# CHLRE_01g034380v5 (RanBP2-type domain-containing protein), Chlamydomonas reinhardtii

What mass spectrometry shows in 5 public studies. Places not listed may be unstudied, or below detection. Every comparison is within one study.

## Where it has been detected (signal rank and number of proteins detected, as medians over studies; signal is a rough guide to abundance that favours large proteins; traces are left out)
• cultured cells | #2800 of 6200 (4 studies, 1700 to 3400)

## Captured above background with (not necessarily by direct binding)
• HA-tagged uL5 pull-down (chloramphenicol) vs untagged control pull-down — anti-HA pull-downs from Chlamydomonas reinhardtii cells — 20× (n=3)
• HA-tagged uS3 pull-down (chloramphenicol) vs wild-type untagged control pull-down — anti-HA pull-downs from Chlamydomonas reinhardtii cells — quantified only in uS3 chloramphenicol (n=3)